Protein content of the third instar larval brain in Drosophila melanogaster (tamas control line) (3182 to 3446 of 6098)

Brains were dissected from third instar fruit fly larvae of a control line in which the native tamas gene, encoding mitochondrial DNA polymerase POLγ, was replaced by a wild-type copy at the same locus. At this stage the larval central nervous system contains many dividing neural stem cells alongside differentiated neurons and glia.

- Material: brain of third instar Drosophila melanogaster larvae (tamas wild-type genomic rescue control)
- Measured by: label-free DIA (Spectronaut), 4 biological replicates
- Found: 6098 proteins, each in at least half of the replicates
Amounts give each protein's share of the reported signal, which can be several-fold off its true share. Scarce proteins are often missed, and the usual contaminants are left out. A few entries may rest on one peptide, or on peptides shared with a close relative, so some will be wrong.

rank	symbol	accession	name	share (ppm)
3182	Ldsdh1	Q9W3K9	Short-chain dehydrogenase/reductase 3	26
3183	Dmel\CG5026	Q8SZY7	LD06050p	26
3184	Kdm4B	Q9V6L0	Probable lysine-specific demethylase 4B	26
3185	PLCXD	Q9VKC3	Phosphatidylinositol-specific phospholipase C X domain containing, isoform A	26
3186	CG9393	Q9VHB6	Metaxin-1 homolog	26
3187	babo	A1Z7L8	Receptor protein serine/threonine kinase	26
3188	hth	O46339	Homeobox protein homothorax	26
3189	TM9SF3	Q9VRN1	Transmembrane 9 superfamily member	26
3190	CG6712	Q9VKB4	Probable ribosome production factor 1	26
3191	SDS3	Q9VWG2	FI07430p	26
3192	Dmel\CG34325	Q9VXC1	MIP06432p1	26
3193	Dmel\CG2233	Q9W3L4	GH20802p	26
3194	mt:Cyt-b	P18935	Cytochrome b	26
3195	Nipped-B	Q7PLI2	Nipped-B protein	26
3196	Dmel\CG14544	Q9VBH7	tRNA (adenine(58)-N(1))-methyltransferase catalytic subunit TRMT61A	26
3197	Trabd	Q9VG01	RE12073p	26
3198	Wee1	P54350	Wee1-like protein kinase	26
3199	CG3430	Q9VM60	Mini-chromosome maintenance complex-binding protein	26
3200	lgs	Q961D9	Protein BCL9 homolog	26
3201	CG17528	Q7PLI7	Serine/threonine-protein kinase CG17528	26
3202	Sbf	Q7KSP6	SET domain binding factor, isoform B	26
3203	mRpL41	Q7JZM8	Large ribosomal subunit protein mL41	26
3204	He	Q8I0K8	Hemese, isoform B	25
3205	Dmel\CG9596	Q8MS69	tRNA (adenine(58)-N(1))-methyltransferase non-catalytic subunit TRM6	25
3206	Akh	P61855	Adipokinetic hormone	25
3207	Dmel\CG5149	Q9VM22	MTOR-associated protein MEAK7	25
3208	BG:DS09218.3	Q9VJK9	GEO06505p1	25
3209	c12.2	M9PHH0	C12.2, isoform B	25
3210	Mal-A6	A1Z7F1	Maltase A6, isoform C	25
3211	DCP2	Q5U127	Decapping protein 2, isoform E	25
3212	Xpc	Q24595	DNA repair protein complementing XP-C cells homolog	25
3213	CG8475	Q9VLS1	Probable phosphorylase b kinase regulatory subunit beta	25
3214	Nup37	Q9VBU8	Nucleoporin Nup37	25
3215	Dpy-30L1	Q9VKQ9	Protein dpy-30 homolog	25
3216	Lamtor4	Q9VZL6	Ragulator complex protein LAMTOR4 homolog	25
3217	Coq9	Q8MKN0	Ubiquinone biosynthesis protein COQ9, mitochondrial	25
3218	Dmel\CG33116	Q9VIU4	FI05338p	25
3219	Ten-m	O61307	Teneurin-m	25
3220	CG5969	Q9VPE4	Vacuolar ATPase assembly integral membrane protein VMA21 homolog	25
3221	Mhcl	Q0KI67	Myosin heavy chain-like, isoform G	25
3222	fws	Q9VJD3	Conserved oligomeric Golgi complex subunit 5	25
3223	Arl2	Q06849	ADP-ribosylation factor-like protein 2	25
3224	Dmel\CG10413	Q9VJ75	Solute carrier family 12 member 9	25
3225	Dmel\CG2972	Q9W2Y4	RNA-binding protein NOB1	25
3226	Lamtor5	O96824	Late endosomal/lysosomal adaptor and MAPK and MTOR activator 5	25
3227	CG18238	Q6NL44	GH28815p	25
3228	CHKov2	Q9VBS0	CHK domain ov2	25
3229	Dhfr	P17719	Dihydrofolate reductase	25
3230	heca	Q9N2M8	Headcase protein	25
3231	Lst8	Q9W328	Protein LST8 homolog	25
3232	Cks30A	Q24152	Cyclin-dependent kinases regulatory subunit	25
3233	skd	Q7KTX8	Mediator of RNA polymerase II transcription subunit 13	25
3234	U3-55K	Q8MSW9	LD17611p	25
3235	Dmel\CG8372	Q8IPG2	LP11186p	25
3236	CG4037	A0A0B4KEP6	Uncharacterized protein, isoform E	25
3237	Dmel\CG34150	Q0KI15	Complex III assembly factor LYRM7	25
3238	LD30049	Q9W047	LD30049p	25
3239	Dmel\CG11414	Q9W149	RING-type E3 ubiquitin transferase	25
3240	l(3)04053	Q9VNR6	Lethal (3) 04053	25
3241	Klp64D	Q9VRK9	Kinesin-like protein	25
3242	PhKgamma	Q9I7D0	Phosphorylase kinase	25
3243	Kdm2	Q9VHH9	JmjC domain-containing histone demethylation protein 1	25
3244	dally	Q24114	Division abnormally delayed protein	25
3245	spas	Q8I0P1	Spastin	25
3246	Dmel\CG12024	Q8SZU6	GH08896p	25
3247	Dmel\CG8128	Q9VXR9	FI03680p	25
3248	Dmel\CG4293	M9PGB8	Uncharacterized protein, isoform E	25
3249	mino	Q8IMM8	MIP21506p	25
3250	Tom5	Q8IRD0	RH17559p	25
3251	mtgo	B7YZW3	Miles to go, isoform E	25
3252	GM130	Q9W289	Golgi matrix protein 130 kD	25
3253	Yif1	Q8IMR3	Protein YIF1	25
3254	D2hgdh	Q7K511	D-2-hydroxyglutarate dehydrogenase, mitochondrial	25
3255	by	Q9VHC3	Blistery, isoform A	25
3256	Dmel\CG31974	M9PDQ9	Uncharacterized protein, isoform D	25
3257	BcDNA:GH07269	Q8T0P4	GH15428p	25
3258	SD09067p	Q9VB48	DUF2428 domain-containing protein	25
3259	eIF2Bgamma	A1ZA22	Eukaryotic translation initiation factor 2B subunit gamma	25
3260	fand	A1Z9G2	Pre-mRNA-splicing factor syf1 homolog	25
3261	Dmel\CG4467	Q0KI25	Uncharacterized protein, isoform B	25
3262	CNBP	Q8T8R1	CCHC-type zinc finger nucleic acid binding protein	25
3263	Dci	Q9W0M0	Dodecenoyl-CoA delta-isomerase	25
3264	Acph-1	Q8I0P9	Acid phosphatase 1, isoform B	25
3265	Etl1	Q9VL72	SWI/SNF-related matrix-associated actin-dependent regulator of chromatin subfamily A containing DEAD/H box 1 homolog	24
3266	Dmel\CG17660	Q9VQ34	GH17801p	24
3267	Asap	A1Z7A6	ArfGAP with SH3 domain, ANK repeat and PH domain-containing protein	24
3268	Acf	Q9V9T4	ATP-dependent chromatin assembly factor large subunit	24
3269	Dmel\CG17219	Q9VQK8	Histidine protein methyltransferase 1 homolog	24
3270	Dmel\CG4658	Q9VL57	RE10231p	24
3271	Herc4	E8NHA2	HECT and RLD domain containing E3 ubiquitin ligase 4, isoform C	24
3272	ced-6	Q7JUY7	PTB domain-containing adapter protein ced-6	24
3273	Pgant1	Q6WV20	Polypeptide N-acetylgalactosaminyltransferase 1	24
3274	if	P12080	Integrin alpha-PS2	24
3275	CG6911	Q9W4F9	IP01388p	24
3276	CG18429	Q9W337	GH19985p	24
3277	coil	A1Z7A8	Coilin	24
3278	AstCC	Q9VKK4	Allatostatin double C, isoform B	24
3279	upSET	Q9VUB5	UpSET, isoform A	24
3280	Brd7-9	Q9VLX2	Bromodomain containing 7/9	24
3281	Pdp	Q9W3Q1	GM14286p	24
3282	Dmel\CG3071	Q9W4Z9	U3 small nucleolar RNA-associated protein 15 homolog	24
3283	Dmel\CG11241	A8E6R2	Alanine--glyoxylate aminotransferase 2, mitochondrial	24
3284	udt	Q9VCI4	LD32918p	24
3285	ND-B14.7	Q7JYH3	Complex I-B14.7	24
3286	CSN8	Q7KTH8	COP9 signalosome complex subunit 8	24
3287	CG10220	A1Z9W2	RH47216p	24
3288	hd	Q9VNA8	Protein downstream neighbor of son homolog	24
3289	Elp2	Q7K4B3	Elongator complex protein 2	24
3290	bab2	Q9W0K4	Protein bric-a-brac 2	24
3291	Gli	Q7KT70	FI18641p1	24
3292	CG12167	A0A0B4KF34	Uncharacterized protein, isoform D	24
3293	Sil1	Q9VBV5	Nucleotide exchange factor Sil1	24
3294	Mys45A	Q7KKH3	Protein SDA1 homolog	24
3295	Cnep1r2	Q8T0B1	Nuclear envelope phosphatase-regulatory subunit 1 homolog	24
3296	Rcd5	Q9VZJ3	GH01794p	24
3297	Dmel\CG2260	Q9W3K3	LD41718p	24
3298	AsnRS-m	Q7JZR5	Asparagine--tRNA ligase	24
3299	Dmel\CG8034	Q9VWJ1	Uncharacterized protein, isoform A	24
3300	Pten	Q7KMQ6	Phosphatidylinositol 3,4,5-trisphosphate 3-phosphatase and dual-specificity protein phosphatase PTEN	24
3301	Atg5	Q9W3R7	Autophagy protein 5	24
3302	ple	P18459	Tyrosine 3-monooxygenase	24
3303	Cul5	Q9VAQ0	Cullin 5	24
3304	Dmel\CG12911	A0A0B4LF44	Uncharacterized protein, isoform D	24
3305	RhoL	Q24192	Ras-like GTP-binding protein RhoL	24
3306	Kdsr	Q9VBU5	3-dehydrosphinganine reductase	24
3307	Zfrp8	Q9W1A3	Zinc finger protein RP-8, isoform A	24
3308	Cdc27	Q9VS37	Cell division cycle 27, isoform A	24
3309	Cdk2	P23573	Cyclin-dependent kinase 2	24
3310	Lsd-1	Q9VCI3	Lipid storage droplets surface-binding protein 1	24
3311	p130CAS	A4IJ58	Breast cancer anti-estrogen resistance protein 1	24
3312	Tak1	Q9V3Q6	Mitogen-activated protein kinase kinase kinase 7	24
3313	Pex14	Q9VPB8	Peroxin-14	24
3314	Rab8	M9NEE8	Rab8, isoform B	24
3315	Elp1	Q9VGK7	Elongator complex protein 1	24
3316	Tsp42Ef	Q7K010	Tetraspanin	24
3317	Pi3K21B	Q7KTZ2	Pi3K21B, isoform B	24
3318	CG3628	Q0E8G5	Uncharacterized protein, isoform D	24
3319	MED1	Q9VP05	Mediator of RNA polymerase II transcription subunit 1	24
3320	Dmel\CG9813	A0A0B4KFY8	Uncharacterized protein, isoform G	24
3321	Dmel\CG14419	Q9W4V3	RH61722p	24
3322	Nup93-2	Q9VFE7	Nuclear pore protein	24
3323	Dmel\CG7706	E2QCZ5	FHA domain-containing protein	24
3324	Dmel\CG1635	Q95TK5	LD44914p	24
3325	MsrA	P08761	Peptide methionine sulfoxide reductase	24
3326	Dmel\CG14641	Q95RB1	Pre-mRNA-splicing factor RBM22	24
3327	RtGEF	Q9VIN1	Rho-type guanine nucleotide exchange factor, isoform A	24
3328	Dmel\CG11839	Q9VBY5	ZNF380 coiled-coil domain-containing protein	24
3329	Tim8	Q9Y1A3	Mitochondrial import inner membrane translocase subunit Tim8	24
3330	RecQ5	Q9V433	DNA helicase	24
3331	Dmel\CG7369	Q7KTU3	FI23912p1	24
3332	Tomosyn	Q9VYK6	Tomosyn, isoform C	24
3333	plum	Q9VBE5	MIP08606p	24
3334	Dmel\CG10132	Q9VIU8	GH25853p	24
3335	msb1l	Q9VIT3	LD32040p	24
3336	TrxT	Q8IFW4	Thioredoxin-T	24
3337	Rel	Q94527	Nuclear factor NF-kappa-B p110 subunit	24
3338	CG9416-PA	Q8MT48	FXNA-like protease	23
3339	mRpS7	Q9VKX4	Small ribosomal subunit protein uS7m	23
3340	Shark	Q24145	Tyrosine-protein kinase Shark	23
3341	mri	Q0E8K5	AT10158p	23
3342	APC15	Q4V665	GEO10730p1	23
3343	Gle1	Q9V4W1	mRNA export factor Gle1	23
3344	CG5584	Q9VVK9	LP08122p	23
3345	Dmel\CG34310	A0A0S0WGS4	Uncharacterized protein, isoform E	23
3346	Pi3K68D	Q7K3H0	Phosphatidylinositol-4-phosphate 3-kinase	23
3347	ECSIT	Q9U6M0	Evolutionarily conserved signaling intermediate in Toll pathway, mitochondrial	23
3348	CG13498	A8DYL2	Uncharacterized protein, isoform G	23
3349	Nemp	Q9VXD6	Nuclear envelope integral membrane protein	23
3350	Coq8	Q9VYI6	Coenzyme Q8	23
3351	NC2alpha	Q9W2E3	Negative cofactor 2alpha	23
3352	bonsai	Q8WTC1	Small ribosomal subunit protein uS15m	23
3353	CG13690	Q9VPP5	Ribonuclease H2 subunit A	23
3354	Diap2	Q24307	Death-associated inhibitor of apoptosis 2	23
3355	Patronin	A0A0B4KET5	Patronin, isoform J	23
3356	Dmel\CG3342	Q9W3Z4	GH18625p	23
3357	Cht11	Q9W3V1	Chitinase 11	23
3358	Npc1a	Q9VL24	Niemann-Pick type C-1a, isoform A	23
3359	pho	Q8ST83	Polycomb protein PHO	23
3360	Sf3b6	Q9VRV7	Splicing factor 3B subunit 6	23
3361	Dmel\CG2310	Q7JZY1	RE06389p	23
3362	Dmel\CG5877	Q9VXW9	Uncharacterized protein, isoform A	23
3363	Mical	Q86BA1	[F-actin]-monooxygenase Mical	23
3364	Ctf4	Q494K2	WD repeat-containing protein 55 homolog	23
3365	Dmel\CG12560	Q9VLU3	IP09231p	23
3366	Dp	Q24318	Transcription factor Dp	23
3367	Golgin245	Q9W1R3	Golgin-245	23
3368	CG1542	Q9V9Z9	Probable rRNA-processing protein EBP2 homolog	23
3369	cg5800	Q9VX34	RNA helicase	23
3370	Dtg	Q9VG45	Dpp target protein	23
3371	Reg-2	Q94915	Rhythmically expressed gene 2 protein	23
3372	eIF4G2	Q9VCH1	Eukaryotic translation initiation factor 4G2, isoform A	23
3373	Kaz	Q8MSB1	E3 ubiquitin-protein transferase MAEA	23
3374	thoc6	Q9VTV1	THO complex subunit 6	23
3375	Rab3-GEF	Q9VXY2	MAP kinase-activating death domain protein	23
3376	tfc	Q8IRH8	LP02252p	23
3377	Dmel\CG10512	Q8IPT9	SD05439p1	23
3378	pbl	Q8IQ97	Pebble, isoform B	23
3379	l(3)87Df	Q9VG00	Cytochrome c oxidase assembly protein COX20, mitochondrial	23
3380	Dmel\CG8080	A0A0B4KEG0	NAD kinase 2, mitochondrial	23
3381	pths	Q9VIF6	ATP-dependent RNA helicase DDX47	23
3382	alc	A1Z7Q8	Alicorn, isoform A	23
3383	Ack-like	Q9I7F7	Activated Cdc42 kinase-like	23
3384	Dmel\CG1227	Q9VI84	non-specific serine/threonine protein kinase	23
3385	Drice	O01382	Caspase drICE	23
3386	Dmel\CG13097	Q9VLK1	U3 small nucleolar ribonucleoprotein protein MPP10	23
3387	Naa20A	Q9VWF5	N-alpha-acetyltransferase 20	23
3388	Dmel\CG8379	Q7KSU3	LD33793p	23
3389	anon-WO0118547.410	Q9VC28	60S ribosome subunit biogenesis protein NIP7 homolog	23
3390	Naprt	Q9VQX4	Nicotinate phosphoribosyltransferase	23
3391	Rpp25	Q0E9N4	FI09323p	23
3392	BI-1	Q9VSH3	Bax inhibitor 1	23
3393	Pfdn1	Q9VMH8	GEO07746p1	23
3394	Frl	Q9VUC6	Formin-like protein	23
3395	mindy3	Q9VWN5	Ubiquitin carboxyl-terminal hydrolase MINDY-3 homolog	22
3396	CG42460-RA	C9QNZ6	MIP14151p	22
3397	Dmel\CG5608	Q9VG59	Protein VAC14 homolog	22
3398	idc	Q9VDQ3	Identity crisis	22
3399	CG12259	Q9VAY7	Protein FAM50 homolog	22
3400	RhoGEF2	A0A0B4K7T7	Rho guanine nucleotide exchange factor 2, isoform G	22
3401	Smurf	Q9V853	E3 ubiquitin-protein ligase Smurf1	22
3402	Dmel\CG6656	Q9VD68	GH19849p	22
3403	mRpL46	Q9W086	39S ribosomal protein L46, mitochondrial	22
3404	Dmel\CG14572	Q9VNY6	RE29678p	22
3405	Arl5	Q9VSG8	ADP-ribosylation factor-like 5	22
3406	MRG15	Q9Y0I1	NuA4 complex subunit EAF3 homolog	22
3407	nahoda	A0A0B4K7Z1	Nahoda, isoform C	22
3408	Rint1	Q9VS46	RINT1-like protein	22
3409	rdgB	P43125	Protein retinal degeneration B	22
3410	Rs1	Q7JQN4	RNA helicase	22
3411	atilla	Q9VK99	Protein quiver	22
3412	unc-119	Q9XYQ2	Protein unc-119 homolog	22
3413	CG4951	A1A708	Uncharacterized protein CG4951	22
3414	l(2)k01209	A1ZAS3	Uridine kinase	22
3415	Impbeta11	Q7K0Q2	Importin beta11	22
3416	Rnmt	Q9VJQ4	mRNA cap guanine-N(7) methyltransferase	22
3417	Dmel\CG8435	Q7JVH0	Splicing factor YJU2	22
3418	cg12129	Q7JW66	LD21545p	22
3419	RpI1	P91875	DNA-directed RNA polymerase I subunit RPA1	22
3420	Jra	P18289	Transcription factor Jra	22
3421	Tcs6	E1JIY8	L antigen family member 3	22
3422	Dmel\CG13117	Q9VL93	GEO07195p1	22
3423	Dmel\CG7133	Q9VNW1	DnaJ homolog subfamily B member 9	22
3424	Ude	Q7KS11	Uracil-DNA degrading factor, isoform B	22
3425	Apc	A0A126GV30	APC-like, isoform C	22
3426	Dmel\CG14696	Q9VGU7	Arrestin_C domain-containing protein	22
3427	aux	A0A0B4KF57	Auxilin, isoform D	22
3428	Dmel\CG31676	Q9VII5	Protein quiver	22
3429	Dmel\CG5515	Q9VCB9	FI08802p	22
3430	Vps25	Q7JXV9	Vacuolar protein-sorting-associated protein 25	22
3431	Taf9	Q27272	Transcription initiation factor TFIID subunit 9	22
3432	moody	Q9W534	G-protein coupled receptor moody	22
3433	klar	A8JNH1	GM19713p	22
3434	Dmel\CG1142	Q8STI6	RE53401p	22
3435	Mpcp1	Q7JUS9	Phosphate carrier protein, mitochondrial	22
3436	dor	Q24314	Vacuolar protein sorting-associated protein 18 homolog	22
3437	Fam114A	Q9VF39	FI01459p	22
3438	Uros1	Q9W3B3	Hydroxymethylbilane hydrolyase [cyclizing]	22
3439	Gycalpha99B	Q07093	Head-specific guanylate cyclase	22
3440	Pbgs	Q9VTV9	Delta-aminolevulinic acid dehydratase	22
3441	dgt4	Q9W4M8	Augmin complex subunit dgt4	22
3442	Jarid2	Q9VT00	Jumonji, AT rich interactive domain protein 2	22
3443	Pcyt1	Q7K4C7	choline-phosphate cytidylyltransferase	22
3444	Dmel\CG7900	Q9VHV9	Amidase domain-containing protein	22
3445	Acer	Q9VLJ6	Angiotensin-converting enzyme-related protein	22
3446	MED17	Q9VEC1	Mediator of RNA polymerase II transcription subunit 17	22